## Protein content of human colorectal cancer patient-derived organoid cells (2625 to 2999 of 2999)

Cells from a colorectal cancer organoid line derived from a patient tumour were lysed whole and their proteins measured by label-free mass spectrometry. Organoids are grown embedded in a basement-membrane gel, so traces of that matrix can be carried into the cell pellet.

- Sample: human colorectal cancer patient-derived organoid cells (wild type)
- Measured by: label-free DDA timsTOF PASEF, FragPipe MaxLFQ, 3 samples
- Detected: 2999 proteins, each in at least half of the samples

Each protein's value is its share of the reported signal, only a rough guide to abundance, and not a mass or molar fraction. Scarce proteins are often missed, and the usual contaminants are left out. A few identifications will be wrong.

Ubiquitin-protein ligase E3C (UBE3C): 57 ppm; Fumarylacetoacetase (FAH): 57 ppm; Small ribosomal subunit protein mS26 (MRPS26): 56 ppm; Protein MAK16 homolog (MAK16): 56 ppm; Myb-binding protein 1A (MYBBP1A): 56 ppm; Proto-oncogene c-Rel (REL): 56 ppm; Diacylglycerol O-acyltransferase 1 (DGAT1): 56 ppm; Inositol polyphosphate 5-phosphatase OCRL (OCRL): 56 ppm; DNA-directed RNA polymerase II subunit RPB3 (POLR2C): 56 ppm; Mothers against decapentaplegic homolog 2 (SMAD2): 56 ppm; ARF GTPase-activating protein GIT1 (GIT1): 56 ppm.
TATA element modulatory factor (TMF1): 56 ppm; Transmembrane emp24 domain-containing protein 9 (TMED9): 56 ppm; MAP/microtubule affinity-regulating kinase 3 (MARK3): 56 ppm; Negative elongation factor C/D (NELFCD): 56 ppm; von Willebrand factor A domain-containing protein 1 (VWA1): 56 ppm; SWI/SNF-related matrix-associated actin-dependent regulator of chromatin subfamily B member 1 (SMARCB1): 56 ppm; Ribosomal protein eL42-like (RPL36AL): 56 ppm; mRNA cap guanine-N(7) methyltransferase (RNMT): 56 ppm; Remodeling and spacing factor 1 (RSF1): 56 ppm; Guanine nucleotide-exchange factor SEC12 (PREB): 55 ppm; YTH domain-containing protein 1 (YTHDC1): 55 ppm.
2-hydroxyacylsphingosine 1-beta-galactosyltransferase (UGT8): 55 ppm; E3 ubiquitin-protein ligase UBR1 (UBR1): 55 ppm; Ras-related protein Rab-18 (RAB18): 55 ppm; NEDD8-activating enzyme E1 catalytic subunit (UBA3): 54 ppm; Large ribosomal subunit protein mL53 (MRPL53): 54 ppm; Core histone macro-H2A.2 (MACROH2A2): 54 ppm; Cyclin-dependent kinase 9 (CDK9): 54 ppm; FK506-binding protein 15 (FKBP15): 54 ppm; Mitochondrial disaggregase (CLPB): 54 ppm; Focadhesin (FOCAD): 54 ppm; Probable bifunctional dTTP/UTP pyrophosphatase/methyltransferase protein (ASMTL): 54 ppm.
Peroxisomal 2,4-dienoyl-CoA reductase [(3E)-enoyl-CoA-producing] (DECR2): 53 ppm; Ubiquitin carboxyl-terminal hydrolase 24 (USP24): 53 ppm; Bromodomain-containing protein 3 (BRD3): 53 ppm; ATP-dependent RNA helicase DHX29 (DHX29): 53 ppm; 5-oxoprolinase (OPLAH): 53 ppm; Neuroplastin (NPTN): 53 ppm; SUN domain-containing protein 1 (SUN1): 53 ppm; Polypeptide N-acetylgalactosaminyltransferase 6 (GALNT6): 53 ppm; BolA-like protein 3 (BOLA3): 53 ppm; Envoplakin (EVPL): 53 ppm; GRIP and coiled-coil domain-containing protein 1 (GCC1): 53 ppm.
Large ribosomal subunit protein mL46 (MRPL46): 52 ppm; Cytotoxic granule associated RNA binding protein TIA1 (TIA1): 52 ppm; Ethanolamine-phosphate cytidylyltransferase (PCYT2): 52 ppm; Cytosolic iron-sulfur assembly component 2B (CIAO2B): 52 ppm; Charged multivesicular body protein 4a (CHMP4A): 52 ppm; Cytochrome c oxidase assembly factor 7 (COA7): 52 ppm; Bromodomain-containing protein 7 (BRD7): 52 ppm; Ras GTPase-activating-like protein IQGAP2 (IQGAP2): 52 ppm; Sedoheptulokinase (SHPK): 52 ppm; G patch domain-containing protein 8 (GPATCH8): 51 ppm; Proline dehydrogenase 1, mitochondrial (PRODH): 51 ppm.
NHS-like protein 3 (NHSL3): 51 ppm; Cyclin-G-associated kinase (GAK): 51 ppm; Radixin (RDX): 51 ppm; DNA dC->dU-editing enzyme APOBEC-3C (APOBEC3C): 51 ppm; DNA polymerase epsilon subunit 4 (POLE4): 51 ppm; Mannose-P-dolichol utilization defect 1 protein (MPDU1): 51 ppm; Pleckstrin homology domain-containing family G member 3 (PLEKHG3): 51 ppm; Acylglycerol kinase, mitochondrial (AGK): 51 ppm; Transmembrane 9 superfamily member 1 (TM9SF1): 50 ppm; Methylcrotonoyl-CoA carboxylase subunit alpha, mitochondrial (MCCC1): 50 ppm; NAD-capped RNA hydrolase NUDT12 (NUDT12): 50 ppm.
D-2-hydroxyglutarate dehydrogenase, mitochondrial (D2HGDH): 50 ppm; Ceramide synthase 6 (CERS6): 50 ppm; Acetoacetyl-CoA synthetase (AACS): 50 ppm; Tensin-4 (TNS4): 50 ppm; AP-1 complex subunit beta-1 (AP1B1): 50 ppm; Pirin (PIR): 50 ppm; Protein KRI1 homolog (KRI1): 50 ppm; Mannose-6-phosphate isomerase (MPI): 50 ppm; Dolichol-phosphate mannosyltransferase subunit 1 (DPM1): 50 ppm; Adhesion G protein-coupled receptor E5 (ADGRE5): 50 ppm; Protein Njmu-R1 (C17orf75): 50 ppm.
Translation initiation factor eIF2B subunit gamma (EIF2B3): 50 ppm; Phospholipase A and acyltransferase 3 (PLAAT3): 50 ppm; Probable ATP-dependent RNA helicase DDX47 (DDX47): 50 ppm; Rho GTPase-activating protein 35 (ARHGAP35): 49 ppm; Abl interactor 2 (ABI2): 49 ppm; Leupaxin (LPXN): 49 ppm; Leucine--tRNA ligase, mitochondrial (LARS2): 49 ppm; Aldehyde dehydrogenase family 16 member A1 (ALDH16A1): 49 ppm; WD repeat domain phosphoinositide-interacting protein 3 (WDR45B): 49 ppm; Arf-GAP with GTPase, ANK repeat and PH domain-containing protein 3 (AGAP3): 49 ppm; Large ribosomal subunit protein uL30m (MRPL30): 49 ppm.
WD repeat-containing protein 75 (WDR75): 49 ppm; Telomerase RNA component interacting RNase (TRIR): 49 ppm; Nuclear receptor-binding protein (NRBP1): 49 ppm; GRIP and coiled-coil domain-containing protein 2 (GCC2): 48 ppm; TBC1 domain family member 13 (TBC1D13): 48 ppm; Cdc42 effector protein 4 (CDC42EP4): 48 ppm; tRNA (guanine-N(7)-)-methyltransferase (METTL1): 48 ppm; Small ribosomal subunit protein uS11m (MRPS11): 48 ppm; Translocating chain-associated membrane protein 1 (TRAM1): 48 ppm; Developmentally-regulated GTP-binding protein 2 (DRG2): 48 ppm; Large ribosomal subunit protein bL27m (MRPL27): 48 ppm.
Ephrin-B2 (EFNB2): 48 ppm; Large ribosomal subunit protein mL45 (MRPL45): 47 ppm; Large ribosomal subunit protein eL31 (RPL31): 47 ppm; Mitochondrial import inner membrane translocase subunit Tim23 (TIMM23): 47 ppm; Serine/threonine-protein kinase PRP4 homolog (PRP4K): 47 ppm; Protein OS-9 (OS9): 47 ppm; Carnitine O-palmitoyltransferase 1, liver isoform (CPT1A): 47 ppm; Rhomboid domain-containing protein 2 (RHBDD2): 47 ppm; Adenosylhomocysteinase 3 (AHCYL2): 47 ppm; Egl nine homolog 1 (EGLN1): 47 ppm; Hsp70-binding protein 1 (HSPBP1): 46 ppm.
Mitochondrial-processing peptidase subunit alpha (PMPCA): 46 ppm; Biogenesis of lysosome-related organelles complex 1 subunit 5 (BLOC1S5): 46 ppm; Bifunctional coenzyme A synthase (COASY): 46 ppm; Translation initiation factor eIF2B subunit delta (EIF2B4): 46 ppm; Serine/threonine-protein phosphatase 6 regulatory subunit 1 (PPP6R1): 46 ppm; Overexpressed in colon carcinoma 1 protein (OCC1): 46 ppm; Cell adhesion molecule CEACAM5 (CEACAM5): 46 ppm; Beta-adrenergic receptor kinase 1 (GRK2): 46 ppm; Hepatoma-derived growth factor-related protein 2 (HDGFL2): 45 ppm; Interferon-inducible double-stranded RNA-dependent protein kinase activator A (PRKRA): 45 ppm; Large ribosomal subunit protein mL64 (GADD45GIP1): 45 ppm.
von Willebrand factor A domain-containing protein 8 (VWA8): 45 ppm; Inositol monophosphatase 1 (IMPA1): 45 ppm; TOM1-like protein 1 (TOM1L1): 45 ppm; Zinc finger protein 266 (ZNF266): 45 ppm; NADPH-dependent 3-demethoxyubiquinone 3-hydroxylase, mitochondrial (COQ7): 45 ppm; Receptor tyrosine-protein kinase erbB-2 (ERBB2): 45 ppm; Probable cytosolic iron-sulfur protein assembly protein CIAO1 (CIAO1): 45 ppm; Rho GTPase-activating protein 12 (ARHGAP12): 45 ppm; Replication factor C subunit 4 (RFC4): 44 ppm; Arginyl-tRNA--protein transferase 1 (ATE1): 44 ppm; Cullin-4B (CUL4B): 44 ppm.
ADP-ribosylation factor-like protein 6-interacting protein 1 (ARL6IP1): 44 ppm; Vacuolar protein sorting-associated protein 26B (VPS26B): 44 ppm; Neurabin-2 (PPP1R9B): 44 ppm; Retinol dehydrogenase 13 (RDH13): 44 ppm; Melanophilin (MLPH): 44 ppm; Gamma-tubulin complex component 3 (TUBGCP3): 44 ppm; Low-density lipoprotein receptor (LDLR): 44 ppm; Protein farnesyltransferase/geranylgeranyltransferase type-1 subunit alpha (FNTA): 44 ppm; Poliovirus receptor (PVR): 44 ppm; Serine beta-lactamase-like protein LACTB, mitochondrial (LACTB): 44 ppm; E3 ubiquitin-protein ligase RING1 (RING1): 44 ppm.
ATPase family AAA domain-containing protein 3B (ATAD3B): 43 ppm; Small ribosomal subunit protein mS23 (MRPS23): 43 ppm; Mitogen-activated protein kinase 1 (MAPK1): 43 ppm; Transcription factor p65 (RELA): 43 ppm; Transmembrane protein 245 (TMEM245): 43 ppm; Serine/threonine-protein kinase tousled-like 2 (TLK2): 43 ppm; ER membrane protein complex subunit 3 (EMC3): 43 ppm; AP-1 complex subunit mu-2 (AP1M2): 43 ppm; RNA helicase aquarius (AQR): 43 ppm; TP53-binding protein 1 (TP53BP1): 42 ppm; Erbin (ERBIN): 42 ppm.
Protein BUD31 homolog (BUD31): 42 ppm; Receptor tyrosine-protein kinase erbB-3 (ERBB3): 41 ppm; Ral GTPase-activating protein subunit beta (RALGAPB): 41 ppm; Rho-related GTP-binding protein RhoC (RHOC): 41 ppm; Chromatin target of PRMT1 protein (CHTOP): 41 ppm; 3-oxoacyl-[acyl-carrier-protein] synthase, mitochondrial (OXSM): 41 ppm; Rho-related GTP-binding protein RhoG (RHOG): 41 ppm; Pumilio homolog 3 (PUM3): 41 ppm; Trafficking protein particle complex subunit 9 (TRAPPC9): 41 ppm; Armadillo repeat-containing X-linked protein 3 (ARMCX3): 41 ppm; Thrombomodulin (THBD): 41 ppm.
Tropomyosin alpha-1 chain (TPM1): 41 ppm; Ubiquitin-like modifier-activating enzyme ATG7 (ATG7): 40 ppm; Tripartite motif-containing protein 16 (TRIM16): 40 ppm; Large ribosomal subunit protein bL19m (MRPL19): 40 ppm; HLA class I histocompatibility antigen, C alpha chain (HLA-C): 40 ppm; SLIT-ROBO Rho GTPase-activating protein 2 (SRGAP2): 40 ppm; Procollagen galactosyltransferase 1 (COLGALT1): 40 ppm; Aryl hydrocarbon receptor (AHR): 40 ppm; Syntaxin-7 (STX7): 40 ppm; BRISC complex subunit Abraxas 2 (ABRAXAS2): 40 ppm; Exportin-5 (XPO5): 40 ppm.
N-acetylgalactosamine-6-sulfatase (GALNS): 40 ppm; Leucine-rich repeat flightless-interacting protein 2 (LRRFIP2): 40 ppm; Cytoplasmic protein NCK2 (NCK2): 40 ppm; Ribosomal L1 domain-containing protein 1 (RSL1D1): 40 ppm; E3 ubiquitin-protein ligase ARIH1 (ARIH1): 40 ppm; Small ribosomal subunit protein uS2m (MRPS2): 39 ppm; Histone H2B type 2-K1 (H2BK1): 39 ppm; Receptor-type tyrosine-protein phosphatase eta (PTPRJ): 39 ppm; Proto-oncogene tyrosine-protein kinase Src (SRC): 39 ppm; Gamma-enolase (ENO2): 39 ppm; Unconventional prefoldin RPB5 interactor 1 (URI1): 39 ppm.
Ataxin-2 (ATXN2): 39 ppm; Deoxynucleotidyltransferase terminal-interacting protein 2 (DNTTIP2): 39 ppm; Adenosine 5'-monophosphoramidase HINT3 (HINT3): 39 ppm; Fructose-2,6-bisphosphatase TIGAR (TIGAR): 39 ppm; Mitochondrial inner membrane m-AAA protease component paraplegin (SPG7): 39 ppm; Large ribosomal subunit protein bL20m (MRPL20): 38 ppm; Kinesin light chain 2 (KLC2): 38 ppm; Maestro heat-like repeat-containing protein family member 1 (MROH1): 38 ppm; ATP-dependent DNA/RNA helicase DHX36 (DHX36): 38 ppm; General transcription factor 3C polypeptide 3 (GTF3C3): 38 ppm; Calcium uptake protein 2, mitochondrial (MICU2): 38 ppm.
3-oxoacyl-[acyl-carrier-protein] reductase (CBR4): 38 ppm; Transcription factor BTF3 homolog 4 (BTF3L4): 38 ppm; Protein TANC1 (TANC1): 38 ppm; General transcription factor 3C polypeptide 2 (GTF3C2): 38 ppm; Leucine-rich repeat and calponin homology domain-containing protein 4 (LRCH4): 38 ppm; Regulator of microtubule dynamics protein 3 (RMDN3): 38 ppm; Ubiquitin carboxyl-terminal hydrolase 9Y (USP9Y): 38 ppm; Nuclear pore complex protein Nup107 (NUP107): 38 ppm; AT-rich interactive domain-containing protein 2 (ARID2): 37 ppm; Ubiquitin carboxyl-terminal hydrolase 22 (USP22): 37 ppm; Dedicator of cytokinesis protein 6 (DOCK6): 37 ppm.
Zinc finger CCHC domain-containing protein 8 (ZCCHC8): 37 ppm; BRCA1-associated protein (BRAP): 37 ppm; E3 ubiquitin-protein ligase BRE1B (RNF40): 37 ppm; Guanine nucleotide-binding protein subunit alpha-13 (GNA13): 37 ppm; Calmodulin-like protein 4 (CALML4): 37 ppm; A-kinase anchor protein 1, mitochondrial (AKAP1): 37 ppm; Vacuolar protein sorting-associated protein 33A (VPS33A): 37 ppm; Polymerase delta-interacting protein 3 (POLDIP3): 37 ppm; Nuclear pore complex protein Nup160 (NUP160): 37 ppm; 7SK snRNA methylphosphate capping enzyme (MEPCE): 37 ppm; V-type proton ATPase subunit S1 (ATP6AP1): 36 ppm.
Sialidase-1 (NEU1): 36 ppm; SPRY domain-containing protein 7 (SPRYD7): 36 ppm; Probable aminopeptidase NPEPL1 (NPEPL1): 36 ppm; V-type proton ATPase subunit H (ATP6V1H): 36 ppm; WD repeat-containing protein 5 (WDR5): 36 ppm; Serine racemase (SRR): 36 ppm; Pyrroline-5-carboxylate reductase 1, mitochondrial (PYCR1): 36 ppm; Leucine-rich repeat-containing protein 1 (LRRC1): 36 ppm; Serine/threonine-protein kinase 10 (STK10): 35 ppm; Peflin (PEF1): 35 ppm; Serine/threonine-protein kinase N1 (PKN1): 35 ppm.
THO complex subunit 2 (THOC2): 35 ppm; Inositol polyphosphate-4-phosphatase type I A (INPP4A): 35 ppm; Very-long-chain (3R)-3-hydroxyacyl-CoA dehydratase 2 (HACD2): 35 ppm; Peroxisomal biogenesis factor 19 (PEX19): 35 ppm; Ras-related protein Rab-5B (RAB5B): 35 ppm; Pyruvate kinase PKLR (PKLR): 35 ppm; ETS-related transcription factor Elf-1 (ELF1): 35 ppm; Tumor protein p53-inducible protein 11 (TP53I11): 35 ppm; Disks large-associated protein 4 (DLGAP4): 35 ppm; CDKN2A-interacting protein (CDKN2AIP): 35 ppm; Cofilin-2 (CFL2): 35 ppm.
Mitofusin-2 (MFN2): 34 ppm; Rab11 family-interacting protein 1 (RAB11FIP1): 34 ppm; DENN domain-containing protein 2D (DENND2D): 34 ppm; Ras-related protein R-Ras2 (RRAS2): 34 ppm; Phosphatidate phosphatase LPIN1 (LPIN1): 34 ppm; Eukaryotic translation initiation factor 4E-binding protein 2 (EIF4EBP2): 34 ppm; GDP-L-fucose synthase (GFUS): 34 ppm; Transcriptional repressor p66-beta (GATAD2B): 34 ppm; tRNA N6-adenosine threonylcarbamoyltransferase (OSGEP): 34 ppm; Probable thioesterase PNKD (PNKD): 34 ppm; Poly(A)-specific ribonuclease PARN (PARN): 33 ppm.
Eukaryotic elongation factor 2 kinase (EEF2K): 33 ppm; FAS-associated death domain protein (FADD): 33 ppm; Filamin-binding LIM protein 1 (FBLIM1): 33 ppm; Endoplasmic reticulum-Golgi intermediate compartment protein 3 (ERGIC3): 33 ppm; Leucine-rich repeat and calponin homology domain-containing protein 1 (LRCH1): 33 ppm; Ankyrin repeat domain-containing protein SOWAHC (SOWAHC): 32 ppm; Glutaredoxin-related protein 5, mitochondrial (GLRX5): 32 ppm; WW domain-containing adapter protein with coiled-coil (WAC): 32 ppm; Transmembrane protein 102 (TMEM102): 32 ppm; TRIO and F-actin-binding protein (TRIOBP): 32 ppm; RELT-like protein 1 (RELL1): 32 ppm.
Ubiquitin carboxyl-terminal hydrolase 4 (USP4): 32 ppm; U2 small nuclear ribonucleoprotein A' (SNRPA1): 32 ppm; Large ribosomal subunit protein bL32m (MRPL32): 32 ppm; Casein kinase I isoform alpha (CSNK1A1): 31 ppm; PHD finger protein 14 (PHF14): 31 ppm; Protein NDRG2 (NDRG2): 31 ppm; Pogo transposable element with ZNF domain (POGZ): 31 ppm; Cyclin-dependent kinase 12 (CDK12): 31 ppm; WD repeat-containing protein 26 (WDR26): 31 ppm; Vacuole membrane protein 1 (VMP1): 31 ppm; High mobility group nucleosome-binding domain-containing protein 4 (HMGN4): 30 ppm.
Complex I intermediate-associated protein 30, mitochondrial (NDUFAF1): 30 ppm; Interleukin-1 receptor-associated kinase 1 (IRAK1): 30 ppm; Superkiller complex protein 3 (SKIC3): 30 ppm; Protein-associating with the carboxyl-terminal domain of ezrin (SCYL3): 30 ppm; Inositol-tetrakisphosphate 1-kinase (ITPK1): 30 ppm; High mobility group protein HMGI-C (HMGA2): 30 ppm; Large ribosomal subunit protein mL66 (MRPS18A): 29 ppm; RNA-binding protein 26 (RBM26): 29 ppm; Mucin-5AC (MUC5AC): 29 ppm; Small subunit processome component 20 homolog (UTP20): 29 ppm; Phosphorylated adapter RNA export protein (PHAX): 29 ppm.
Protein PRRC2C (PRRC2C): 29 ppm; Methylmalonyl-CoA mutase, mitochondrial (MMUT): 29 ppm; Bargin (BARGIN): 29 ppm; RNA-binding protein FXR2 (FXR2): 28 ppm; E3 ubiquitin-protein ligase DTX3L (DTX3L): 28 ppm; Nucleolar protein 4-like (NOL4L): 28 ppm; TRAF2 and NCK-interacting protein kinase (TNIK): 28 ppm; tRNA (guanine(27)-N(2))-dimethyltransferase (TRMT1L): 28 ppm; Aldo-keto reductase family 7 member A3 (AKR7A3): 28 ppm; Methylglutaconyl-CoA hydratase, mitochondrial (AUH): 28 ppm; Ubiquitin thioesterase otulin (OTULIN): 28 ppm.
Dihydrolipoyllysine-residue acetyltransferase component of pyruvate dehydrogenase complex, mitochondrial (DLAT): 27 ppm; 15-hydroxyprostaglandin dehydrogenase [NAD(+)] (HPGD): 27 ppm; 17-beta-hydroxysteroid dehydrogenase type 2 (HSD17B2): 27 ppm; Discoidin, CUB and LCCL domain-containing protein 2 (DCBLD2): 27 ppm; mRNA decay activator protein ZFP36L2 (ZFP36L2): 27 ppm; 1-phosphatidylinositol 4,5-bisphosphate phosphodiesterase delta-3 (PLCD3): 27 ppm; Serine/threonine-protein kinase 3 (STK3): 27 ppm; CWF19-like protein 1 (CWF19L1): 27 ppm; 2-methoxy-6-polyprenyl-1,4-benzoquinol methylase, mitochondrial (COQ5): 27 ppm; Coiled-coil domain-containing protein 90B, mitochondrial (CCDC90B): 27 ppm; Coiled-coil domain-containing protein 86 (CCDC86): 27 ppm.
Palmitoyltransferase ZDHHC20 (ZDHHC20): 26 ppm; Polypeptide N-acetylgalactosaminyltransferase 4 (GALNT4): 26 ppm; Dimethyladenosine transferase 1, mitochondrial (TFB1M): 26 ppm; Tyrosine-protein kinase FRK (FRK): 26 ppm; Maleylacetoacetate isomerase (GSTZ1): 26 ppm; WAP four-disulfide core domain protein 2 (WFDC2): 26 ppm; Sulfhydryl oxidase 1 (QSOX1): 25 ppm; WD repeat-containing protein 74 (WDR74): 25 ppm; Vacuolar protein sorting-associated protein 18 homolog (VPS18): 25 ppm; Tumor necrosis factor receptor type 1-associated DEATH domain protein (TRADD): 25 ppm; Phosphatase and actin regulator 2 (PHACTR2): 25 ppm.
Arf-GAP with coiled-coil, ANK repeat and PH domain-containing protein 2 (ACAP2): 25 ppm; ATP-dependent RNA helicase DDX19A (DDX19A): 24 ppm; Unconventional myosin-Vc (MYO5C): 24 ppm; Acyl-coenzyme A thioesterase 8 (ACOT8): 24 ppm; Tumor necrosis factor alpha-induced protein 2 (TNFAIP2): 24 ppm; POU domain, class 2, transcription factor 1 (POU2F1): 24 ppm; Prefoldin subunit 1 (PFDN1): 24 ppm; Zinc finger CCCH domain-containing protein 4 (ZC3H4): 23 ppm; EKC/KEOPS complex subunit LAGE3 (LAGE3): 23 ppm; Tyrosine-protein phosphatase non-receptor type 6 (PTPN6): 23 ppm; Late secretory pathway protein AVL9 homolog (AVL9): 23 ppm.
Protein MON2 homolog (MON2): 23 ppm; BOS complex subunit NOMO1 (NOMO1): 23 ppm; Growth factor receptor-bound protein 7 (GRB7): 22 ppm; Telomere-associated protein RIF1 (RIF1): 22 ppm; Zinc finger MYM-type protein 4 (ZMYM4): 22 ppm; Lysophospholipid acyltransferase LPCAT4 (LPCAT4): 22 ppm; Histone H2A type 2-B (H2AC21): 21 ppm; Adhesion G-protein coupled receptor G6 (ADGRG6): 21 ppm; Selenocysteine-specific elongation factor (EEFSEC): 21 ppm; Unconventional myosin-Ia (MYO1A): 21 ppm; NADH dehydrogenase [ubiquinone] 1 alpha subcomplex assembly factor 4 (NDUFAF4): 21 ppm.
E3 ubiquitin-protein ligase RNF213 (RNF213): 21 ppm; Phosphatidylinositol 4-phosphate 3-kinase C2 domain-containing subunit alpha (PIK3C2A): 20 ppm; RNA-binding protein 15 (RBM15): 20 ppm; Thioredoxin reductase-like selenoprotein T (SELENOT): 20 ppm; Lysosomal alpha-mannosidase (MAN2B1): 19 ppm; Pleckstrin homology domain-containing family A member 6 (PLEKHA6): 19 ppm; DNA topoisomerase 2-alpha (TOP2A): 19 ppm; Sorting nexin-27 (SNX27): 19 ppm; RNA polymerase II-associated protein 1 (RPAP1): 18 ppm; BSD domain-containing protein 1 (BSDC1): 18 ppm; High mobility group nucleosome-binding domain-containing protein 3 (HMGN3): 17 ppm.
ADP-ribosylation factor-like protein 6-interacting protein 4 (ARL6IP4): 17 ppm; Nuclear factor 1 A-type (NFIA): 16 ppm; Macrophage-stimulating protein receptor (MST1R): 16 ppm; Pre-mRNA-splicing factor 38A (PRPF38A): 16 ppm; Myocardin-related transcription factor B (MRTFB): 16 ppm; Pyrroline-5-carboxylate reductase 3 (PYCR3): 15 ppm; tRNA (adenine(58)-N(1))-methyltransferase catalytic subunit TRMT61A (TRMT61A): 15 ppm; RAB11-binding protein RELCH (RELCH): 15 ppm; Leucine-rich repeat-containing protein 41 (LRRC41): 15 ppm; Transcription factor 20 (TCF20): 14 ppm; Rho guanine nucleotide exchange factor 5 (ARHGEF5): 14 ppm.
Ankyrin repeat and SAM domain-containing protein 1A (ANKS1A): 13 ppm; Formin-binding protein 4 (FNBP4): 13 ppm; AP-1 complex subunit gamma-like 2 (AP1G2): 12 ppm; Proline-serine-threonine phosphatase-interacting protein 2 (PSTPIP2): 12 ppm; Regulation of nuclear pre-mRNA domain-containing protein 2 (RPRD2): 12 ppm; Surfeit locus protein 6 (SURF6): 10 ppm; Laminin subunit alpha-3 (LAMA3): 9.9 ppm; Breast cancer anti-estrogen resistance protein 1 (BCAR1): 9.4 ppm; Retinaldehyde dehydrogenase 3 (ALDH1A3): 8.4 ppm; Unconventional myosin-XVB (MYO15B): 8 ppm; Leucine-rich repeat-containing protein 57 (LRRC57): 8 ppm.
SOSS complex subunit C (INIP): 7.2 ppm.